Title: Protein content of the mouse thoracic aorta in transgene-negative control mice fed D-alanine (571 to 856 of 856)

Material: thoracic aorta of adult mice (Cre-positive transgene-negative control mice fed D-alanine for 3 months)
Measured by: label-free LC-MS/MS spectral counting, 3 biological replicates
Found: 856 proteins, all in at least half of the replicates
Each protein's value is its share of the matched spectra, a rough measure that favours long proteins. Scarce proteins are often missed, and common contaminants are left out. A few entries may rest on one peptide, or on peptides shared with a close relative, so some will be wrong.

Rbm3 (RNA-binding protein 3) [O89086]: 0.023%; S100a11 (Protein S100-A11) [P50543]: 0.023%; Capns1 (Calpain small subunit 1) [O88456]: 0.023%; Loxl1 (Lysyl oxidase homolog 1) [P97873]: 0.023%; St13 (Hsc70-interacting protein) [Q99L47]: 0.023%; Ucp3 (Putative mitochondrial transporter UCP3) [P56501]: 0.023%; Snrpf (Small nuclear ribonucleoprotein F) [P62307]: 0.023%; Slc25a5 (ADP/ATP translocase 2) [P51881]: 0.023%; Gng12 (Guanine nucleotide-binding protein G(I)/G(S)/G(O) subunit gamma-12) [Q9DAS9]: 0.023%; Pfkl (ATP-dependent 6-phosphofructokinase, liver type) [P12382]: 0.023%; Sh3bgrl3 (SH3 domain-binding glutamic acid-rich-like protein 3) [Q91VW3]: 0.023%; Apoa2 (Apolipoprotein A-II) [P09813]: 0.023%; Hk1 (Hexokinase-1) [P17710]: 0.023%; Txnl1 (Thioredoxin-like protein 1) [Q8CDN6]: 0.023%; Rps16 (Small ribosomal subunit protein uS9) [P14131]: 0.023%; Arpc3 (Actin-related protein 2/3 complex subunit 3) [Q9JM76]: 0.023%; Mustn1 (Musculoskeletal embryonic nuclear protein 1) [Q99JI1]: 0.023%; Prdx6 (Peroxiredoxin-6) [O08709]: 0.023%, detected in 2 of 3; Hdlbp (Vigilin) [Q8VDJ3]: 0.023%, detected in 2 of 3; Tubb2a (Tubulin beta-2A chain) [Q7TMM9]: 0.023%, detected in 2 of 3; Camk2d (calcium/calmodulin-dependent protein kinase) [A0A0G2JGS4]: 0.023%, detected in 2 of 3; Rdx (Radixin) [P26043]: 0.023%, detected in 2 of 3; Rab11b (Ras-related protein Rab-11B) [P46638]: 0.023%; Efemp1 (EGF-containing fibulin-like extracellular matrix protein 1) [Q8BPB5]: 0.023%; Vdac3 (Non-selective voltage-gated ion channel VDAC3) [Q60931]: 0.023%; Ptpa (Serine/threonine-protein phosphatase 2A activator) [P58389]: 0.023%; Cfb (Complement factor B) [P04186]: 0.022%; Pgd (6-phosphogluconate dehydrogenase, decarboxylating) [Q9DCD0]: 0.022%.
Eif2s1 (Eukaryotic translation initiation factor 2 subunit 1) [Q6ZWX6]: 0.022%; Rab33b (Ras-related protein Rab-33B) [O35963]: 0.022%; Aqp1 (Aquaporin-1) [Q02013]: 0.022%; Rps5 (Small ribosomal subunit protein uS7) [P97461]: 0.022%; Lox (Protein-lysine 6-oxidase) [P28301]: 0.022%; Vamp3 (Vesicle-associated membrane protein 3) [P63024]: 0.022%; Arpc5 (Actin-related protein 2/3 complex subunit 5) [Q9CPW4]: 0.022%; Rpl18 (Large ribosomal subunit protein eL18) [P35980]: 0.022%; Plin3 (Perilipin-3) [Q9DBG5]: 0.022%; Psma2 (Proteasome subunit alpha type-2) [P49722]: 0.022%; Cct4 (T-complex protein 1 subunit delta) [P80315]: 0.022%; Atp5f1c (ATP synthase F(1) complex subunit gamma, mitochondrial) [Q91VR2]: 0.022%; Gstt3 (Glutathione S-transferase theta-3) [Q99L20]: 0.022%; Adh1 (Alcohol dehydrogenase 1) [P00329]: 0.022%, detected in 2 of 3; Cttn (Src substrate cortactin) [Q60598]: 0.022%, detected in 2 of 3; Iars2 (Isoleucine--tRNA ligase, mitochondrial) [Q8BIJ6]: 0.022%, detected in 2 of 3; Cp (Ceruloplasmin) [Q61147]: 0.022%, detected in 2 of 3; Acacb (Acetyl-CoA carboxylase 2) [E9Q4Z2]: 0.022%, detected in 2 of 3; Scp2 (Sterol carrier protein 2) [P32020]: 0.022%, detected in 2 of 3; Ndufc2 (NADH dehydrogenase [ubiquinone] 1 subunit C2) [Q9CQ54]: 0.022%, detected in 2 of 3; Apoe (Apolipoprotein E) [P08226]: 0.022%, detected in 2 of 3; Ndufa6 (NADH dehydrogenase [ubiquinone] 1 alpha subcomplex subunit 6) [Q9CQZ5]: 0.022%, detected in 2 of 3; Adhfe1 (Hydroxyacid-oxoacid transhydrogenase, mitochondrial) [Q8R0N6]: 0.022%, detected in 2 of 3; Opa1 (Dynamin-like GTPase OPA1, mitochondrial) [P58281]: 0.022%, detected in 2 of 3; Atp5po (ATP synthase peripheral stalk subunit OSCP, mitochondrial) [Q9DB20]: 0.022%, detected in 2 of 3; Acad9 (Complex I assembly factor ACAD9, mitochondrial) [Q8JZN5]: 0.022%, detected in 2 of 3; Ctsd (Cathepsin D) [P18242]: 0.022%, detected in 2 of 3; Sfxn1 (Sideroflexin-1) [Q99JR1]: 0.022%, detected in 2 of 3.
Slc16a1 (Monocarboxylate transporter 1) [P53986]: 0.021%, detected in 2 of 3; Arf4 (ADP-ribosylation factor 4) [P61750]: 0.02%, detected in 2 of 3; Rbbp4 (Histone-binding protein RBBP4) [Q60972]: 0.02%, detected in 2 of 3; Psma6 (Proteasome subunit alpha type-6) [Q9QUM9]: 0.02%, detected in 2 of 3; Ppp1cb (Serine/threonine-protein phosphatase PP1-beta catalytic subunit) [P62141]: 0.02%, detected in 2 of 3; Hmgn1 (Non-histone chromosomal protein HMG-14) [P18608]: 0.019%, detected in 2 of 3; Capn2 (Calpain-2 catalytic subunit) [O08529]: 0.019%, detected in 2 of 3; Nucb1 (Nucleobindin-1) [Q02819]: 0.019%, detected in 2 of 3; S100a6 (Protein S100-A6) [P14069]: 0.019%, detected in 2 of 3; Eif5a (Eukaryotic translation initiation factor 5A-1) [P63242]: 0.019%, detected in 2 of 3; Ptma (Prothymosin alpha) [P26350]: 0.019%; Gsr (Glutathione reductase, mitochondrial) [P47791]: 0.019%; Impa1 (Inositol monophosphatase 1) [O55023]: 0.019%; Psma3 (Proteasome subunit alpha type-3) [O70435]: 0.019%; Txndc5 (Thioredoxin domain-containing protein 5) [Q91W90]: 0.019%; Sgcb (Beta-sarcoglycan) [P82349]: 0.019%; Acyp2 (Acylphosphatase-2) [P56375]: 0.019%; Sfn (14-3-3 protein sigma) [O70456]: 0.019%; Snx18 (Sorting nexin-18) [Q91ZR2]: 0.019%; Tinagl1 (Tubulointerstitial nephritis antigen-like) [Q99JR5]: 0.019%; Pdcd6ip (Programmed cell death 6-interacting protein) [Q9WU78]: 0.019%; Atl3 (Atlastin-3) [Q91YH5]: 0.019%; Q8C3W1 (Uncharacterized protein C1orf198 homolog): 0.019%, detected in 2 of 3; Arpc1b (Actin-related protein 2/3 complex subunit) [Q91Z25]: 0.019%, detected in 2 of 3; Rps14 (Small ribosomal subunit protein uS11) [P62264]: 0.019%, detected in 2 of 3; Itih4 (Inter alpha-trypsin inhibitor, heavy chain 4) [A6X935]: 0.019%, detected in 2 of 3; Pgls (6-phosphogluconolactonase) [Q9CQ60]: 0.019%, detected in 2 of 3; Clta (Clathrin light chain) [B1AWE0]: 0.019%, detected in 2 of 3.
Irag1 (Inositol 1,4,5-triphosphate receptor associated 1) [Q9WUX5]: 0.019%, detected in 2 of 3; Tubb4a (Tubulin beta-4A chain) [Q9D6F9]: 0.018%, detected in 2 of 3; Dpep1 (Dipeptidase 1) [P31428]: 0.018%; Sfpq (Splicing factor, proline- and glutamine-rich) [Q8VIJ6]: 0.018%; Fah (Fumarylacetoacetase) [P35505]: 0.018%; Stip1 (Stress-induced-phosphoprotein 1) [Q60864]: 0.018%; 9530053A07Rik (RIKEN cDNA 9530053A07 gene) [E9PVG8]: 0.018%; Atp5pb (ATP synthase peripheral stalk subunit b, mitochondrial) [Q9CQQ7]: 0.018%; Rpl13 (Large ribosomal subunit protein eL13) [P47963]: 0.018%; Srsf4 (Serine/arginine-rich splicing factor 4) [Q8VE97]: 0.018%; Ugp2 (UTP--glucose-1-phosphate uridylyltransferase) [Q91ZJ5]: 0.018%; Rpl23a (Large ribosomal subunit protein uL23) [P62751]: 0.018%; Dync1i2 (Cytoplasmic dynein 1 intermediate chain 2) [O88487]: 0.018%; Tor1aip1 (Torsin-1A-interacting protein 1) [Q921T2]: 0.018%; Rpl28 (Large ribosomal subunit protein eL28) [P41105]: 0.018%; Fmr1 (Fragile X messenger ribonucleoprotein 1) [P35922]: 0.018%; Ndufb10 (NADH dehydrogenase [ubiquinone] 1 beta subcomplex subunit 10) [Q9DCS9]: 0.018%; Emd (Emerin) [O08579]: 0.018%; Dpt (Dermatopontin) [Q9QZZ6]: 0.018%; Cstb (Cystatin-B) [Q62426]: 0.018%; Hint1 (Adenosine 5'-monophosphoramidase HINT1) [P70349]: 0.018%; Ctsb (Cathepsin B) [P10605]: 0.018%; Gnb1 (Guanine nucleotide-binding protein G(I)/G(S)/G(T) subunit beta-1) [P62874]: 0.018%; Aimp2 (Aminoacyl tRNA synthase complex-interacting multifunctional protein 2) [Q8R010]: 0.018%; Ndrg1 (Protein NDRG1) [Q62433]: 0.018%; Naca (Nascent polypeptide-associated complex subunit alpha, muscle-specific form) [P70670]: 0.018%; Ctnna1 (Catenin alpha-1) [P26231]: 0.018%; Adrm1 (Proteasomal ubiquitin receptor ADRM1) [Q9JKV1]: 0.018%.
Snap23 (Synaptosomal-associated protein 23) [O09044]: 0.018%; Dpp3 (Dipeptidyl peptidase 3) [Q99KK7]: 0.018%, detected in 2 of 3; Atic (Bifunctional purine biosynthesis protein ATIC) [Q9CWJ9]: 0.018%, detected in 2 of 3; Cryab (Alpha-crystallin B chain) [P23927]: 0.018%, detected in 2 of 3; Anxa4 (Annexin A4) [P97429]: 0.018%, detected in 2 of 3; Rab10 (Ras-related protein Rab-10) [P61027]: 0.018%, detected in 2 of 3; Ces1f (Carboxylesterase 1F) [Q91WU0]: 0.018%, detected in 2 of 3; C4b (Complement C4-B) [P01029]: 0.018%, detected in 2 of 3; Me1 (NADP-dependent malic enzyme) [P06801]: 0.018%, detected in 2 of 3; Ndufs4 (NADH dehydrogenase [ubiquinone] iron-sulfur protein 4, mitochondrial) [Q9CXZ1]: 0.018%, detected in 2 of 3; Atp6v1a (V-type proton ATPase catalytic subunit A) [P50516]: 0.018%, detected in 2 of 3; Stoml2 (Stomatin-like protein 2, mitochondrial) [Q99JB2]: 0.018%, detected in 2 of 3; Gpx3 (Glutathione peroxidase 3) [P46412]: 0.017%, detected in 2 of 3; Lonp1 (Lon protease homolog, mitochondrial) [Q8CGK3]: 0.017%, detected in 2 of 3; Lipe (Hormone-sensitive lipase) [E9Q4M2]: 0.017%, detected in 2 of 3; Ndufb5 (NADH dehydrogenase [ubiquinone] 1 beta subcomplex subunit 5, mitochondrial) [Q9CQH3]: 0.017%, detected in 2 of 3; Agpat2 (1-acyl-sn-glycerol-3-phosphate acyltransferase beta) [Q8K3K7]: 0.017%, detected in 2 of 3; Ganab (Neutral alpha-glucosidase AB) [Q8BHN3]: 0.017%, detected in 2 of 3; Prkaca (cAMP-dependent protein kinase catalytic subunit alpha) [P05132]: 0.017%, detected in 2 of 3; Numa1 (Nuclear mitotic apparatus protein 1) [E9Q7G0]: 0.017%, detected in 2 of 3; Aldh5a1 (Succinate-semialdehyde dehydrogenase, mitochondrial) [Q8BWF0]: 0.017%, detected in 2 of 3; Ddt (D-dopachrome decarboxylase) [O35215]: 0.017%, detected in 2 of 3; Cox7a1 (Cytochrome c oxidase subunit 7A1, mitochondrial) [P56392]: 0.017%, detected in 2 of 3; Uqcr10 (Cytochrome b-c1 complex subunit 9) [Q8R1I1]: 0.017%, detected in 2 of 3; Lpl (Lipoprotein lipase) [P11152]: 0.017%, detected in 2 of 3; Ndufa8 (NADH dehydrogenase [ubiquinone] 1 alpha subcomplex subunit 8) [Q9DCJ5]: 0.017%, detected in 2 of 3; Slc25a1 (Tricarboxylate transport protein, mitochondrial) [Q8JZU2]: 0.017%, detected in 2 of 3; Ndufb9 (NADH dehydrogenase [ubiquinone] 1 beta subcomplex subunit 9) [Q9CQJ8]: 0.017%, detected in 2 of 3.
Vwa8 (von Willebrand factor A domain-containing protein 8) [Q8CC88]: 0.017%, detected in 2 of 3; Tomm22 (Mitochondrial import receptor subunit TOM22 homolog) [Q9CPQ3]: 0.017%, detected in 2 of 3; Atad3a (ATPase family AAA domain-containing protein 3A) [Q925I1]: 0.017%, detected in 2 of 3; Ndufb3 (NADH dehydrogenase [ubiquinone] 1 beta subcomplex subunit 3) [Q9CQZ6]: 0.017%, detected in 2 of 3; Ppp2r1a (Serine/threonine-protein phosphatase 2A 65 kDa regulatory subunit A alpha isoform) [Q76MZ3]: 0.017%, detected in 2 of 3; Lman2 (Vesicular integral-membrane protein VIP36) [Q9DBH5]: 0.017%, detected in 2 of 3; Hk2 (Hexokinase-2) [O08528]: 0.017%, detected in 2 of 3; Acot13 (Acyl-coenzyme A thioesterase 13) [Q9CQR4]: 0.017%, detected in 2 of 3; Lta4h (Leukotriene A-4 hydrolase) [P24527]: 0.017%, detected in 2 of 3; Cbr4 (3-oxoacyl-[acyl-carrier-protein] reductase) [Q91VT4]: 0.017%, detected in 2 of 3; Apool (MICOS complex subunit Mic27) [Q78IK4]: 0.017%, detected in 2 of 3; Apoo (MICOS complex subunit Mic26) [Q9DCZ4]: 0.017%, detected in 2 of 3; Chchd3 (MICOS complex subunit Mic19) [Q9CRB9]: 0.017%, detected in 2 of 3; Cox6a1 (Cytochrome c oxidase subunit 6A1, mitochondrial) [P43024]: 0.017%, detected in 2 of 3; Rpl15 (Large ribosomal subunit protein eL15) [Q9CZM2]: 0.017%, detected in 2 of 3; Cox7a2l (Cytochrome c oxidase subunit 7A2-like, mitochondrial) [Q61387]: 0.017%, detected in 2 of 3; Pls1 (Plastin-1) [Q3V0K9]: 0.014%, detected in 2 of 3; Tmed9 (Transmembrane emp24 domain-containing protein 9) [Q99KF1]: 0.014%, detected in 2 of 3; Rpl7 (Large ribosomal subunit protein uL30) [P14148]: 0.014%, detected in 2 of 3; Sntb2 (Beta-2-syntrophin) [Q61235]: 0.014%, detected in 2 of 3; Abi3bp (ABI family member 3-binding protein) [A0A338P6S8]: 0.014%, detected in 2 of 3; Dctn1 (Dynactin subunit 1) [O08788]: 0.014%, detected in 2 of 3; Cdc42 (Cell division control protein 42 homolog) [P60766]: 0.014%, detected in 2 of 3; Dbnl (Drebrin-like protein) [Q62418]: 0.014%, detected in 2 of 3; Arpc2 (Actin-related protein 2/3 complex subunit 2) [Q9CVB6]: 0.014%, detected in 2 of 3; Mecp2 (Methyl-CpG-binding protein 2) [Q9Z2D6]: 0.014%, detected in 2 of 3; Copa (Coatomer subunit alpha) [Q8CIE6]: 0.014%, detected in 2 of 3; Tsn (Translin) [Q62348]: 0.014%, detected in 2 of 3.
Capza1 (F-actin-capping protein subunit alpha-1) [P47753]: 0.014%, detected in 2 of 3; Erap1 (Endoplasmic reticulum aminopeptidase 1) [Q9EQH2]: 0.014%, detected in 2 of 3; Sf3b3 (Splicing factor 3B subunit 3) [Q921M3]: 0.014%, detected in 2 of 3; Cd34 (Hematopoietic progenitor cell antigen CD34) [Q64314]: 0.014%, detected in 2 of 3; Pbxip1 (Pre-B-cell leukemia transcription factor-interacting protein 1) [Q3TVI8]: 0.014%, detected in 2 of 3; Serpinf2 (Alpha-2-antiplasmin) [Q61247]: 0.014%, detected in 2 of 3; Spr (Sepiapterin reductase) [Q64105]: 0.014%, detected in 2 of 3; Glo1 (Lactoylglutathione lyase) [Q9CPU0]: 0.014%, detected in 2 of 3; Csad (Cysteine sulfinic acid decarboxylase) [Q9DBE0]: 0.014%, detected in 2 of 3; Erp29 (Endoplasmic reticulum resident protein 29) [P57759]: 0.014%, detected in 2 of 3; Plg (Plasminogen) [P20918]: 0.014%, detected in 2 of 3; Ranbp1 (Ran-specific GTPase-activating protein) [P34022]: 0.014%, detected in 2 of 3; Myadm (Myeloid-associated differentiation marker) [O35682]: 0.014%, detected in 2 of 3; Gps1 (COP9 signalosome complex subunit 1) [Q99LD4]: 0.014%, detected in 2 of 3; Ighg2b (Immunoglobulin heavy constant gamma 2B) [P01867]: 0.014%, detected in 2 of 3; Psmc3 (26S proteasome regulatory subunit 6A) [O88685]: 0.014%, detected in 2 of 3; Hook2 (Protein Hook homolog 2) [Q7TMK6]: 0.014%, detected in 2 of 3; Dynll1 (Dynein light chain 1, cytoplasmic) [P63168]: 0.014%, detected in 2 of 3; Aldh9a1 (4-trimethylaminobutyraldehyde dehydrogenase) [Q9JLJ2]: 0.014%, detected in 2 of 3; Gnai1 (Guanine nucleotide-binding protein G(i) subunit alpha-1) [B2RSH2]: 0.014%, detected in 2 of 3; Nono (Non-POU domain-containing octamer-binding protein) [Q99K48]: 0.014%, detected in 2 of 3; Ahcy (Adenosylhomocysteinase) [P50247]: 0.014%, detected in 2 of 3; Tppp3 (Tubulin polymerization-promoting protein family member 3) [Q9CRB6]: 0.014%, detected in 2 of 3; Rps20 (Small ribosomal subunit protein uS10) [P60867]: 0.014%, detected in 2 of 3; Sqor (Sulfide:quinone oxidoreductase, mitochondrial) [Q9R112]: 0.014%, detected in 2 of 3; Rbpms (RNA-binding protein with multiple splicing) [Q9WVB0]: 0.014%, detected in 2 of 3; Pcbp1 (Poly(rC)-binding protein 1) [P60335]: 0.014%, detected in 2 of 3; Ehd3 (EH domain-containing protein 3) [Q9QXY6]: 0.014%, detected in 2 of 3.
Hspb7 (Heat shock protein beta-7) [P35385]: 0.014%, detected in 2 of 3; Snx3 (Sorting nexin-3) [O70492]: 0.014%, detected in 2 of 3; Aldh7a1 (Alpha-aminoadipic semialdehyde dehydrogenase) [Q9DBF1]: 0.014%, detected in 2 of 3; Polr2m (DNA-directed RNA polymerase II subunit GRINL1A) [A0A3B2WBC6]: 0.014%, detected in 2 of 3; Macrod1 (ADP-ribose glycohydrolase MACROD1) [Q922B1]: 0.014%, detected in 2 of 3; Rpl21 (Large ribosomal subunit protein eL21) [O09167]: 0.014%, detected in 2 of 3; Pfkm (ATP-dependent 6-phosphofructokinase, muscle type) [P47857]: 0.014%; Rab7a (Ras-related protein Rab-7a) [P51150]: 0.014%; Cd47 (Leukocyte surface antigen CD47) [Q61735]: 0.014%; Rps9 (Small ribosomal subunit protein uS4) [Q6ZWN5]: 0.014%; Pa2g4 (Proliferation-associated protein 2G4) [P50580]: 0.014%; Hp1bp3 (Heterochromatin protein 1-binding protein 3) [Q3TEA8]: 0.014%; Ighm (Immunoglobulin heavy constant mu) [P01872]: 0.014%; Ddx6 (Probable ATP-dependent RNA helicase DDX6) [P54823]: 0.014%; Sacm1l (Phosphatidylinositol-3-phosphatase SAC1) [Q9EP69]: 0.014%; Sarnp (SAP domain-containing ribonucleoprotein) [Q9D1J3]: 0.014%; B2m (Beta-2-microglobulin) [P01887]: 0.014%; Ptpn4 (Tyrosine-protein phosphatase non-receptor type 4) [Q9WU22]: 0.014%; Scarb2 (Lysosome membrane protein 2) [O35114]: 0.014%; Ighg1 (Ig gamma-1 chain C region secreted form) [A0A075B5P4]: 0.014%; Crmp1 (Dihydropyrimidinase-related protein 1) [P97427]: 0.014%; Rab18 (Ras-related protein Rab-18) [P35293]: 0.014%; Rpl11 (Large ribosomal subunit protein uL5) [Q9CXW4]: 0.014%; Pfn2 (Profilin-2) [Q9JJV2]: 0.014%; Atp4a (Potassium-transporting ATPase alpha chain 1) [Q64436]: 0.014%; Bag3 (BAG family molecular chaperone regulator 3) [Q9JLV1]: 0.014%; Sptbn4 (Spectrin beta chain) [E9PX29]: 0.014%; Tuba3a (Tubulin alpha-3 chain) [P05214]: 0.014%.
Tsc22d1 (TSC22 domain family protein 1) [P62500]: 0.014%; Eif4a3l1 (RNA helicase) [A0A0N4SVM5]: 0.014%; Rplp1 (Large ribosomal subunit protein P1) [P47955]: 0.014%; Abhd14b (Putative protein-lysine deacylase ABHD14B) [Q8VCR7]: 0.014%; Cav2 (Caveolin-2) [Q9WVC3]: 0.014%; Rpl19 (Large ribosomal subunit protein eL19) [P84099]: 0.014%; Rpl22 (Large ribosomal subunit protein eL22) [P67984]: 0.014%; Mxra7 (Matrix-remodeling-associated protein 7) [Q9CZH7]: 0.014%; Anxa7 (Annexin A7) [Q07076]: 0.014%, detected in 2 of 3; Sord (Sorbitol dehydrogenase) [Q64442]: 0.014%, detected in 2 of 3; Cops3 (COP9 signalosome complex subunit 3) [O88543]: 0.014%, detected in 2 of 3; Auh (Methylglutaconyl-CoA hydratase, mitochondrial) [Q9JLZ3]: 0.014%, detected in 2 of 3; Stom (Stomatin) [P54116]: 0.014%, detected in 2 of 3; Prdx4 (Peroxiredoxin-4) [O08807]: 0.014%, detected in 2 of 3; Tns2 (Tensin-2) [Q8CGB6]: 0.013%, detected in 2 of 3; Cnpy2 (Protein canopy homolog 2) [Q9QXT0]: 0.013%, detected in 2 of 3; Psmb6 (Proteasome subunit beta type-6) [Q60692]: 0.013%, detected in 2 of 3; Dctn2 (Dynactin subunit 2) [Q99KJ8]: 0.013%, detected in 2 of 3; Mlec (Malectin) [Q6ZQI3]: 0.013%, detected in 2 of 3; Por (NADPH--cytochrome P450 reductase) [P37040]: 0.013%, detected in 2 of 3; Fus (RNA-binding protein FUS) [P56959]: 0.013%, detected in 2 of 3; Sncg (Gamma-synuclein) [Q9Z0F7]: 0.013%, detected in 2 of 3; Lgals1 (Galectin-1) [P16045]: 0.013%, detected in 2 of 3; Nipsnap2 (Protein NipSnap homolog 2) [O55126]: 0.013%, detected in 2 of 3; Rpl3 (Large ribosomal subunit protein uL3) [P27659]: 0.013%, detected in 2 of 3; Slc25a35 (Solute carrier family 25 member 35) [Q5SWT3]: 0.013%, detected in 2 of 3; Cmpk1 (UMP-CMP kinase) [A0A0R4J093]: 0.013%, detected in 2 of 3; Tmem143 (Transmembrane protein 143) [Q8VD26]: 0.013%, detected in 2 of 3.
Capg (Macrophage-capping protein) [P24452]: 0.013%, detected in 2 of 3; Rps10 (Small ribosomal subunit protein eS10) [P63325]: 0.013%, detected in 2 of 3; Hagh (Hydroxyacylglutathione hydrolase, mitochondrial) [Q99KB8]: 0.013%, detected in 2 of 3; Skp1 (S-phase kinase-associated protein 1) [Q9WTX5]: 0.013%, detected in 2 of 3; Hsd17b12 (Very-long-chain 3-oxoacyl-CoA reductase) [O70503]: 0.013%, detected in 2 of 3; Tfe3 (Transcription factor E3) [Q64092]: 0.013%, detected in 2 of 3; Cd36 (Platelet glycoprotein 4) [Q08857]: 0.013%, detected in 2 of 3; Timm50 (Mitochondrial import inner membrane translocase subunit TIM50) [Q9D880]: 0.013%, detected in 2 of 3; Sf3b5 (Splicing factor 3B subunit 5) [Q923D4]: 0.013%, detected in 2 of 3; Oplah (5-oxoprolinase) [Q8K010]: 0.013%, detected in 2 of 3; Dync1li1 (Cytoplasmic dynein 1 light intermediate chain 1) [Q8R1Q8]: 0.013%, detected in 2 of 3; Bsg (Basigin) [P18572]: 0.013%, detected in 2 of 3; Pck1 (Phosphoenolpyruvate carboxykinase, cytosolic [GTP]) [Q9Z2V4]: 0.013%, detected in 2 of 3; Rpl7a (Large ribosomal subunit protein eL8) [P12970]: 0.013%, detected in 2 of 3; Acad10 (Acyl-CoA dehydrogenase family member 10) [Q8K370]: 0.013%, detected in 2 of 3; Rpl27 (Large ribosomal subunit protein eL27) [P61358]: 0.013%, detected in 2 of 3; Rasip1 (Ras-interacting protein 1) [Q3U0S6]: 0.013%, detected in 2 of 3; Aars1 (Alanine--tRNA ligase, cytoplasmic) [Q8BGQ7]: 0.013%, detected in 2 of 3; Vapb (Vesicle-associated membrane protein-associated protein B) [Q9QY76]: 0.013%, detected in 2 of 3; Dgat1 (Diacylglycerol O-acyltransferase 1) [Q9Z2A7]: 0.013%, detected in 2 of 3; Gstz1 (Maleylacetoacetate isomerase) [Q9WVL0]: 0.013%, detected in 2 of 3; Gstk1 (Glutathione S-transferase kappa 1) [Q9DCM2]: 0.013%, detected in 2 of 3; Cox7a2 (Cytochrome c oxidase subunit 7A2, mitochondrial) [P48771]: 0.013%, detected in 2 of 3; Tsfm (Elongation factor Ts, mitochondrial) [Q9CZR8]: 0.013%, detected in 2 of 3; Aldh1l1 (Cytosolic 10-formyltetrahydrofolate dehydrogenase) [Q8R0Y6]: 0.013%, detected in 2 of 3; Mpp1 (55 kDa erythrocyte membrane protein) [P70290]: 0.013%, detected in 2 of 3; Bcat2 (Branched-chain-amino-acid aminotransferase, mitochondrial) [O35855]: 0.013%, detected in 2 of 3; Echdc3 (Enoyl-CoA hydratase domain-containing protein 3, mitochondrial) [Q9D7J9]: 0.013%, detected in 2 of 3.
Gcdh (Glutaryl-CoA dehydrogenase, mitochondrial) [Q60759]: 0.013%, detected in 2 of 3; Mpc2 (Mitochondrial pyruvate carrier 2) [Q9D023]: 0.013%, detected in 2 of 3; Chchd2 (Coiled-coil-helix-coiled-coil-helix domain-containing protein 2) [Q9D1L0]: 0.013%, detected in 2 of 3; Ndufa2 (NADH dehydrogenase [ubiquinone] 1 alpha subcomplex subunit 2) [Q9CQ75]: 0.013%, detected in 2 of 3; Afg3l2 (Mitochondrial inner membrane m-AAA protease component AFG3L2) [Q8JZQ2]: 0.013%, detected in 2 of 3; Ndufv3 (NADH dehydrogenase [ubiquinone] flavoprotein 3, mitochondrial) [Q8BK30]: 0.013%, detected in 2 of 3.